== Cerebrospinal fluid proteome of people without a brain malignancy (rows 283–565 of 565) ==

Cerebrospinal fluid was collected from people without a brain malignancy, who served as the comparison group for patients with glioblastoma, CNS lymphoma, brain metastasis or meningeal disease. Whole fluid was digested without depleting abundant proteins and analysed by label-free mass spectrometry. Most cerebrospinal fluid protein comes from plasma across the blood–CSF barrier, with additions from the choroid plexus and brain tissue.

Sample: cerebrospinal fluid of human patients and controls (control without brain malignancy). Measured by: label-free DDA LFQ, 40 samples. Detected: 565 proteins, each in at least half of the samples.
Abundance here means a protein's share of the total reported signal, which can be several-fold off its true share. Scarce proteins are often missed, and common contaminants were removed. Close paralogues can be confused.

* PLXNB2 Plexin-B2: 110 ppm, seen in 38 of 40
* F10 Coagulation factor X: 110 ppm, seen in 39 of 40
* FUCA2 Plasma alpha-L-fucosidase: 110 ppm, seen in 38 of 40
* MDH1 Malate dehydrogenase, cytoplasmic: 110 ppm, seen in 39 of 40
* SPON1 Spondin-1: 110 ppm
* SPOCK1 Testican-1: 110 ppm, seen in 38 of 40
* RTN4R Reticulon-4 receptor: 110 ppm, seen in 39 of 40
* APOB Apolipoprotein B-100: 100 ppm
* TNFRSF21 Tumor necrosis factor receptor superfamily member 21: 100 ppm, seen in 35 of 40
* AXL Tyrosine-protein kinase receptor UFO: 100 ppm, seen in 39 of 40
* APOC3 Apolipoprotein C-III: 100 ppm, seen in 33 of 40
* TCN2 Transcobalamin-2: 100 ppm
* CTBS Di-N-acetylchitobiase: 99 ppm
* CTSB Cathepsin B: 98 ppm, seen in 35 of 40
* RNASET2 Ribonuclease T2: 98 ppm, seen in 35 of 40
* MEGF10 Multiple epidermal growth factor-like domains protein 10: 96 ppm, seen in 35 of 40
* GGH Gamma-glutamyl hydrolase: 96 ppm
* PRKCSH Glucosidase 2 subunit beta: 95 ppm
* SLITRK1 SLIT and NTRK-like protein 1: 95 ppm, seen in 39 of 40
* QPCT Glutaminyl-peptide cyclotransferase: 94 ppm, seen in 39 of 40
* RTN4RL2 Reticulon-4 receptor-like 2: 89 ppm, seen in 39 of 40
* LTBP4 Latent-transforming growth factor beta-binding protein 4: 89 ppm, seen in 35 of 40
* GDA Guanine deaminase: 88 ppm, seen in 38 of 40
* GFRA2 GDNF family receptor alpha-2: 87 ppm, seen in 35 of 40
* ART3 Ecto-ADP-ribosyltransferase 3: 87 ppm, seen in 39 of 40
* CTSH Pro-cathepsin H: 86 ppm
* SIAE Sialate O-acetylesterase: 85 ppm
* CFHR1 Complement factor H-related protein 1: 84 ppm, seen in 32 of 40
* MRC1 Macrophage mannose receptor 1: 83 ppm, seen in 36 of 40
* SELENBP1 Methanethiol oxidase: 83 ppm, seen in 39 of 40
* PRCP Lysosomal Pro-X carboxypeptidase: 82 ppm, seen in 39 of 40
* EFEMP2 EGF-containing fibulin-like extracellular matrix protein 2: 82 ppm, seen in 36 of 40
* ECM2 Extracellular matrix protein 2: 81 ppm
* APCS Serum amyloid P-component: 80 ppm, seen in 36 of 40
* FBLN2 Fibulin-2: 79 ppm, seen in 35 of 40
* PPIB Peptidyl-prolyl cis-trans isomerase B: 79 ppm, seen in 37 of 40
* ROBO1 Roundabout homolog 1: 79 ppm, seen in 39 of 40
* AEBP1 Adipocyte enhancer-binding protein 1: 78 ppm, seen in 36 of 40
* VCAM1 Vascular cell adhesion protein 1: 77 ppm
* SELENOP Selenoprotein P: 76 ppm, seen in 38 of 40
* NID2 Nidogen-2: 75 ppm, seen in 38 of 40
* SPOCK2 Testican-2: 74 ppm, seen in 37 of 40
* RGMB Repulsive guidance molecule B: 74 ppm, seen in 38 of 40
* APOL1 Apolipoprotein L1: 74 ppm
* DCN Decorin: 73 ppm, seen in 35 of 40
* HEXB Beta-hexosaminidase subunit beta: 72 ppm
* IDS Iduronate 2-sulfatase: 70 ppm, seen in 37 of 40
* CNTNAP2 Contactin-associated protein-like 2: 70 ppm, seen in 36 of 40
* TENM4 Teneurin-4: 69 ppm, seen in 34 of 40
* ADGRL1 Adhesion G protein-coupled receptor L1: 69 ppm, seen in 36 of 40
* LYVE1 Lymphatic vessel endothelial hyaluronic acid receptor 1: 69 ppm, seen in 32 of 40
* IGHV3-49 Immunoglobulin heavy variable 3-49: 69 ppm, seen in 22 of 40
* CNTFR Ciliary neurotrophic factor receptor subunit alpha: 68 ppm
* CLSTN3 Calsyntenin-3: 67 ppm, seen in 31 of 40
* GOLM1 Golgi membrane protein 1: 67 ppm, seen in 35 of 40
* CTSL Procathepsin L: 67 ppm, seen in 39 of 40
* ENO1 Alpha-enolase: 66 ppm
* QDPR Dihydropteridine reductase: 66 ppm, seen in 37 of 40
* ENO2 Gamma-enolase: 65 ppm, seen in 39 of 40
* PLD3 5'-3' exonuclease PLD3: 64 ppm
* CTSZ Cathepsin Z: 64 ppm, seen in 38 of 40
* NPTX2 Neuronal pentraxin-2: 64 ppm, seen in 36 of 40
* HSP90B1 Endoplasmin: 64 ppm, seen in 35 of 40
* FMOD Fibromodulin: 63 ppm
* PCDH1 Protocadherin-1: 63 ppm, seen in 37 of 40
* PTN Pleiotrophin: 62 ppm, seen in 35 of 40
* P0DOX3 Immunoglobulin delta heavy chain: 62 ppm, seen in 29 of 40
* GNPTG N-acetylglucosamine-1-phosphotransferase subunit gamma: 62 ppm, seen in 39 of 40
* C1RL Complement C1r subcomponent-like protein: 61 ppm, seen in 38 of 40
* CYCS Cytochrome c: 60 ppm, seen in 38 of 40
* GPR37L1 G-protein coupled receptor 37-like 1: 57 ppm, seen in 27 of 40
* VSTM2B V-set and transmembrane domain-containing protein 2B: 57 ppm, seen in 38 of 40
* GAS6 Growth arrest-specific protein 6: 56 ppm, seen in 38 of 40
* IGKV1-5 Immunoglobulin kappa variable 1-5: 56 ppm, seen in 31 of 40
* CELSR2 Cadherin EGF LAG seven-pass G-type receptor 2: 56 ppm, seen in 37 of 40
* FRZB Secreted frizzled-related protein 3: 55 ppm, seen in 36 of 40
* HEXA Beta-hexosaminidase subunit alpha: 55 ppm, seen in 38 of 40
* F9 Coagulation factor IX: 54 ppm, seen in 38 of 40
* LAMB1 Laminin subunit beta-1: 54 ppm, seen in 37 of 40
* ASAH1 Acid ceramidase: 54 ppm, seen in 39 of 40
* FGFR2 Fibroblast growth factor receptor 2: 54 ppm, seen in 37 of 40
* LAMA2 Laminin subunit alpha-2: 54 ppm, seen in 37 of 40
* CADM2 Cell adhesion molecule 2: 54 ppm, seen in 39 of 40
* TNR Tenascin-R: 53 ppm, seen in 36 of 40
* GALNT2 Polypeptide N-acetylgalactosaminyltransferase 2: 53 ppm, seen in 38 of 40
* MASP1 Mannan-binding lectin serine protease 1: 52 ppm, seen in 34 of 40
* SEMA4B Semaphorin-4B: 52 ppm, seen in 39 of 40
* MMRN2 Multimerin-2: 52 ppm, seen in 37 of 40
* SOD2 Superoxide dismutase [Mn], mitochondrial: 51 ppm, seen in 34 of 40
* LDHA L-lactate dehydrogenase A chain: 51 ppm, seen in 39 of 40
* IGFBP5 Insulin-like growth factor-binding protein 5: 50 ppm, seen in 36 of 40
* TALDO1 Transaldolase: 50 ppm, seen in 25 of 40
* ICOSLG ICOS ligand: 50 ppm, seen in 35 of 40
* HYOU1 Hypoxia up-regulated protein 1: 49 ppm, seen in 35 of 40
* CPVL Probable serine carboxypeptidase CPVL: 49 ppm, seen in 39 of 40
* ADGRL3 Adhesion G protein-coupled receptor L3: 49 ppm, seen in 36 of 40
* MINPP1 Multiple inositol polyphosphate phosphatase 1: 49 ppm, seen in 35 of 40
* IGLV3-19 Immunoglobulin lambda variable 3-19: 48 ppm, seen in 34 of 40
* TXN Thioredoxin: 47 ppm, seen in 36 of 40
* GPC1 Glypican-1: 47 ppm, seen in 36 of 40
* OMD Osteomodulin: 46 ppm, seen in 28 of 40
* DCC Netrin receptor DCC: 46 ppm, seen in 38 of 40
* JCHAIN Immunoglobulin J chain: 46 ppm, seen in 30 of 40
* DPP6 A-type potassium channel modulatory protein DPP6: 46 ppm, seen in 38 of 40
* MANBA Beta-mannosidase: 45 ppm, seen in 36 of 40
* GLDN Gliomedin: 45 ppm, seen in 39 of 40
* LINGO1 Leucine-rich repeat and immunoglobulin-like domain-containing nogo receptor-interacting protein 1: 44 ppm, seen in 37 of 40
* SEMA3G Semaphorin-3G: 44 ppm, seen in 37 of 40
* CANT1 Soluble calcium-activated nucleotidase 1: 43 ppm, seen in 34 of 40
* DPP7 Dipeptidyl peptidase 2: 43 ppm, seen in 37 of 40
* CNTN4 Contactin-4: 43 ppm, seen in 36 of 40
* RGMA Repulsive guidance molecule A: 43 ppm, seen in 31 of 40
* PRDX2 Peroxiredoxin-2: 43 ppm, seen in 38 of 40
* LAMC1 Laminin subunit gamma-1: 42 ppm, seen in 35 of 40
* NRN1 Neuritin: 42 ppm, seen in 25 of 40
* IGFBP4 Insulin-like growth factor-binding protein 4: 42 ppm, seen in 30 of 40
* TGFBR3 Transforming growth factor beta receptor type 3: 42 ppm, seen in 34 of 40
* YWHAZ 14-3-3 protein zeta/delta: 41 ppm, seen in 38 of 40
* COLEC12 Collectin-12: 41 ppm, seen in 36 of 40
* PRELP Prolargin: 41 ppm, seen in 38 of 40
* CGREF1 Cell growth regulator with EF hand domain protein 1: 41 ppm, seen in 24 of 40
* NECTIN1 Nectin-1: 40 ppm, seen in 38 of 40
* PROC Vitamin K-dependent protein C: 40 ppm, seen in 38 of 40
* GAPDH Glyceraldehyde-3-phosphate dehydrogenase: 39 ppm, seen in 33 of 40
* KIT Mast/stem cell growth factor receptor Kit: 39 ppm, seen in 36 of 40
* CBLN1 Cerebellin-1: 39 ppm, seen in 38 of 40
* C1QTNF5 Complement C1q tumor necrosis factor-related protein 5: 38 ppm, seen in 32 of 40
* PGAM1 Phosphoglycerate mutase 1: 38 ppm, seen in 37 of 40
* IGHV1-18 Immunoglobulin heavy variable 1-18: 38 ppm, seen in 28 of 40
* CFHR2 Complement factor H-related protein 2: 38 ppm, seen in 32 of 40
* HGFAC Hepatocyte growth factor activator serine protease: 37 ppm, seen in 31 of 40
* FOLR2 Folate receptor beta: 37 ppm, seen in 30 of 40
* C4BPA C4b-binding protein alpha chain: 37 ppm, seen in 33 of 40
* CPN2 Carboxypeptidase N subunit 2: 37 ppm, seen in 33 of 40
* ICAM5 Intercellular adhesion molecule 5: 37 ppm, seen in 35 of 40
* OLFML3 Olfactomedin-like protein 3: 37 ppm, seen in 35 of 40
* CACHD1 VWFA and cache domain-containing protein 1: 37 ppm, seen in 37 of 40
* ADA2 Adenosine deaminase 2: 36 ppm, seen in 36 of 40
* DNER Delta and Notch-like epidermal growth factor-related receptor: 36 ppm, seen in 31 of 40
* B3GNT2 N-acetyllactosaminide beta-1,3-N-acetylglucosaminyltransferase 2: 36 ppm, seen in 34 of 40
* FUCA1 Tissue alpha-L-fucosidase: 36 ppm, seen in 31 of 40
* SHBG Sex hormone-binding globulin: 36 ppm, seen in 32 of 40
* TAGLN Transgelin: 36 ppm, seen in 28 of 40
* THBS2 Thrombospondin-2: 36 ppm, seen in 36 of 40
* IGHV6-1 Immunoglobulin heavy variable 6-1: 35 ppm, seen in 22 of 40
* ADGRB2 Adhesion G protein-coupled receptor B2: 35 ppm, seen in 32 of 40
* THBS4 Thrombospondin-4: 35 ppm, seen in 35 of 40
* TGOLN2 Trans-Golgi network integral membrane protein 2: 35 ppm, seen in 32 of 40
* LCP1 Plastin-2: 34 ppm, seen in 35 of 40
* FBN1 Fibrillin-1: 33 ppm, seen in 32 of 40
* SDF4 45 kDa calcium-binding protein: 33 ppm, seen in 32 of 40
* CLEC11A C-type lectin domain family 11 member A: 32 ppm, seen in 31 of 40
* CTSF Cathepsin F: 31 ppm, seen in 33 of 40
* PLXDC1 Plexin domain-containing protein 1: 31 ppm, seen in 38 of 40
* PCMT1 Protein-L-isoaspartate(D-aspartate) O-methyltransferase: 31 ppm, seen in 30 of 40
* LTBP1 Latent-transforming growth factor beta-binding protein 1: 31 ppm, seen in 33 of 40
* PCDHGC5 Protocadherin gamma-C5: 31 ppm, seen in 27 of 40
* BCHE Cholinesterase: 30 ppm, seen in 32 of 40
* SELL L-selectin: 30 ppm, seen in 31 of 40
* EPHA5 Ephrin type-A receptor 5: 30 ppm, seen in 28 of 40
* IGFBP3 Insulin-like growth factor-binding protein 3: 29 ppm, seen in 35 of 40
* GSTP1 Glutathione S-transferase P: 29 ppm, seen in 30 of 40
* PVR Poliovirus receptor: 29 ppm, seen in 37 of 40
* PCDHAC2 Protocadherin alpha-C2: 28 ppm, seen in 31 of 40
* PGK1 Phosphoglycerate kinase 1: 28 ppm, seen in 37 of 40
* CHRDL1 Chordin-like protein 1: 28 ppm, seen in 34 of 40
* CTSC Dipeptidyl peptidase 1: 27 ppm, seen in 36 of 40
* CLN5 Bis(monoacylglycero)phosphate synthase CLN5: 27 ppm, seen in 37 of 40
* VSIG4 V-set and immunoglobulin domain-containing protein 4: 27 ppm, seen in 28 of 40
* MAN2A1 Alpha-mannosidase 2: 26 ppm, seen in 34 of 40
* SLITRK5 SLIT and NTRK-like protein 5: 26 ppm, seen in 23 of 40
* OLFM1 Noelin: 26 ppm, seen in 32 of 40
* PAPLN Papilin: 26 ppm, seen in 33 of 40
* LAMP1 Lysosome-associated membrane glycoprotein 1: 25 ppm, seen in 27 of 40
* SPINT2 Kunitz-type protease inhibitor 2: 25 ppm, seen in 26 of 40
* LBP Lipopolysaccharide-binding protein: 25 ppm, seen in 29 of 40
* GANAB Neutral alpha-glucosidase AB: 25 ppm, seen in 37 of 40
* SEMA6D Semaphorin-6D: 25 ppm, seen in 30 of 40
* FETUB Fetuin-B: 25 ppm, seen in 27 of 40
* FSTL5 Follistatin-related protein 5: 25 ppm, seen in 30 of 40
* CA4 Carbonic anhydrase 4: 24 ppm, seen in 34 of 40
* BASP1 Brain acid soluble protein 1: 24 ppm, seen in 27 of 40
* OAF Out at first protein homolog: 24 ppm, seen in 28 of 40
* GPLD1 Phosphatidylinositol-glycan-specific phospholipase D: 24 ppm, seen in 33 of 40
* CNTN3 Contactin-3: 24 ppm, seen in 26 of 40
* EFNB2 Ephrin-B2: 24 ppm, seen in 26 of 40
* AP2B1 AP-2 complex subunit beta: 24 ppm, seen in 29 of 40
* SERPINB6 Serpin B6: 23 ppm, seen in 33 of 40
* GOT2 Aspartate aminotransferase, mitochondrial: 23 ppm, seen in 35 of 40
* NTRK2 BDNF/NT-3 growth factors receptor: 23 ppm, seen in 28 of 40
* MSN Moesin: 23 ppm, seen in 35 of 40
* PDIA3 Protein disulfide-isomerase A3: 23 ppm, seen in 33 of 40
* PTPRN Receptor-type tyrosine-protein phosphatase-like N: 23 ppm, seen in 23 of 40
* NRP1 Neuropilin-1: 23 ppm, seen in 34 of 40
* SGCE Epsilon-sarcoglycan: 22 ppm, seen in 25 of 40
* PCDH9 Protocadherin-9: 22 ppm, seen in 27 of 40
* HTRA1 Serine protease HTRA1: 22 ppm, seen in 32 of 40
* CRP C-reactive protein: 22 ppm, seen in 25 of 40
* IGHV1-46 Immunoglobulin heavy variable 1-46: 22 ppm, seen in 25 of 40
* ANG Angiogenin: 22 ppm, seen in 24 of 40
* NTNG1 Netrin-G1: 21 ppm, seen in 30 of 40
* MYDGF Myeloid-derived growth factor: 21 ppm, seen in 33 of 40
* F13B Coagulation factor XIII B chain: 21 ppm, seen in 34 of 40
* SMOC1 SPARC-related modular calcium-binding protein 1: 21 ppm, seen in 33 of 40
* CANX Calnexin: 21 ppm, seen in 29 of 40
* PRDX1 Peroxiredoxin-1: 21 ppm, seen in 28 of 40
* GDI2 Rab GDP dissociation inhibitor beta: 20 ppm, seen in 30 of 40
* C1QTNF3 Complement C1q tumor necrosis factor-related protein 3: 20 ppm, seen in 22 of 40
* GALNT7 N-acetylgalactosaminyltransferase 7: 20 ppm, seen in 30 of 40
* PPIA Peptidyl-prolyl cis-trans isomerase A: 20 ppm, seen in 28 of 40
* SLITRK4 SLIT and NTRK-like protein 4: 19 ppm, seen in 27 of 40
* NDRG2 Protein NDRG2: 19 ppm, seen in 32 of 40
* CAMK2A Calcium/calmodulin-dependent protein kinase type II subunit alpha: 19 ppm, seen in 25 of 40
* SLC3A2 Amino acid transporter heavy chain SLC3A2: 19 ppm, seen in 26 of 40
* MGAT1 Alpha-1,3-mannosyl-glycoprotein 2-beta-N-acetylglucosaminyltransferase: 19 ppm, seen in 27 of 40
* NLGN2 Neuroligin-2: 19 ppm, seen in 31 of 40
* RNASE6 Ribonuclease K6: 19 ppm, seen in 20 of 40
* PFN1 Profilin-1: 18 ppm, seen in 24 of 40
* CDH6 Cadherin-6: 18 ppm, seen in 27 of 40
* CBLN4 Cerebellin-4: 18 ppm, seen in 20 of 40
* DDR1 Epithelial discoidin domain-containing receptor 1: 18 ppm, seen in 30 of 40
* LGALS1 Galectin-1: 18 ppm, seen in 28 of 40
* SPOCK3 Testican-3: 18 ppm, seen in 27 of 40
* LAMB2 Laminin subunit beta-2: 17 ppm, seen in 29 of 40
* CSF1 Macrophage colony-stimulating factor 1: 17 ppm, seen in 24 of 40
* CCL14 C-C motif chemokine 14: 17 ppm, seen in 30 of 40
* ATP6AP2 Renin receptor: 17 ppm, seen in 23 of 40
* MLEC Malectin: 17 ppm, seen in 30 of 40
* LTBP2 Latent-transforming growth factor beta-binding protein 2: 17 ppm, seen in 28 of 40
* PRG4 Proteoglycan 4: 16 ppm, seen in 23 of 40
* FSTL3 Follistatin-related protein 3: 16 ppm, seen in 30 of 40
* DDAH1 N(G),N(G)-dimethylarginine dimethylaminohydrolase 1: 16 ppm, seen in 26 of 40
* IGLV3-9 Immunoglobulin lambda variable 3-9: 16 ppm, seen in 27 of 40
* FGFR3 Fibroblast growth factor receptor 3: 16 ppm, seen in 30 of 40
* PCSK2 Neuroendocrine convertase 2: 16 ppm, seen in 27 of 40
* MRC2 C-type mannose receptor 2: 16 ppm, seen in 29 of 40
* SNED1 Sushi, nidogen and EGF-like domain-containing protein 1: 16 ppm, seen in 30 of 40
* CNTN6 Contactin-6: 15 ppm, seen in 25 of 40
* MST1 Hepatocyte growth factor-like protein: 15 ppm, seen in 25 of 40
* COL15A1 Collagen alpha-1(XV) chain: 15 ppm, seen in 25 of 40
* SFRP4 Secreted frizzled-related protein 4: 15 ppm, seen in 23 of 40
* PCDH8 Protocadherin-8: 15 ppm, seen in 25 of 40
* ITIH3 Inter-alpha-trypsin inhibitor heavy chain H3: 15 ppm, seen in 24 of 40
* ENPP5 Ectonucleotide pyrophosphatase/phosphodiesterase family member 5: 15 ppm, seen in 24 of 40
* PARK7 Parkinson disease protein 7: 15 ppm, seen in 25 of 40
* PSAT1 Phosphoserine aminotransferase: 15 ppm, seen in 29 of 40
* TMEM132D Transmembrane protein 132D: 14 ppm, seen in 27 of 40
* STC2 Stanniocalcin-2: 14 ppm, seen in 27 of 40
* XXYLT1 Xyloside xylosyltransferase 1: 14 ppm, seen in 29 of 40
* PCDH17 Protocadherin-17: 14 ppm, seen in 26 of 40
* LMAN1 Protein ERGIC-53: 14 ppm, seen in 29 of 40
* MFGE8 Lactadherin: 14 ppm, seen in 32 of 40
* CD5L CD5 antigen-like: 13 ppm, seen in 29 of 40
* CDH5 Cadherin-5: 13 ppm, seen in 26 of 40
* DSC2 Desmocollin-2: 12 ppm, seen in 31 of 40
* CBLN3 Cerebellin-3: 11 ppm, seen in 20 of 40
* CTSS Cathepsin S: 11 ppm, seen in 24 of 40
* CHRD Chordin: 11 ppm, seen in 24 of 40
* CPN1 Carboxypeptidase N catalytic chain: 11 ppm, seen in 22 of 40
* GDI1 Rab GDP dissociation inhibitor alpha: 11 ppm, seen in 21 of 40
* NRP2 Neuropilin-2: 10 ppm, seen in 23 of 40
* NLGN1 Neuroligin-1: 10 ppm, seen in 25 of 40
* ANGPTL7 Angiopoietin-related protein 7: 10 ppm, seen in 24 of 40
* GOLIM4 Golgi integral membrane protein 4: 10 ppm, seen in 23 of 40
* EFNA3 Ephrin-A3: 9.5 ppm, seen in 22 of 40
* SMPDL3B Acid sphingomyelinase-like phosphodiesterase 3b: 9.2 ppm, seen in 22 of 40
* GALNT6 Polypeptide N-acetylgalactosaminyltransferase 6: 9.1 ppm, seen in 21 of 40
* CHST10 Carbohydrate sulfotransferase 10: 9 ppm, seen in 23 of 40
* BGN Biglycan: 8.7 ppm, seen in 20 of 40
* CDH15 Cadherin-15: 8.4 ppm, seen in 20 of 40
* VWF von Willebrand factor: 8.3 ppm, seen in 21 of 40
* MOG Myelin-oligodendrocyte glycoprotein: 8.1 ppm, seen in 22 of 40
* ADAM11 Disintegrin and metalloproteinase domain-containing protein 11: 7.9 ppm, seen in 20 of 40
* PLOD1 Procollagen-lysine,2-oxoglutarate 5-dioxygenase 1: 7.1 ppm, seen in 21 of 40
* BCAM Basal cell adhesion molecule: 6.8 ppm, seen in 23 of 40
* SORT1 Sortilin: 6.5 ppm, seen in 21 of 40
* ABI3BP Target of Nesh-SH3: 6.4 ppm, seen in 20 of 40
* KLK11 Kallikrein-11: 6.2 ppm, seen in 20 of 40
* CD109 CD109 antigen: 5.7 ppm, seen in 22 of 40
* RTN4RL1 Reticulon-4 receptor-like 1: 5.7 ppm, seen in 20 of 40
* ST8SIA3 Alpha-N-acetylneuraminate alpha-2,8-sialyltransferase ST8SIA3: 5.6 ppm, seen in 21 of 40
* LTF Lactotransferrin: 3.7 ppm, seen in 21 of 40
* VIM Vimentin: 2.5 ppm, seen in 20 of 40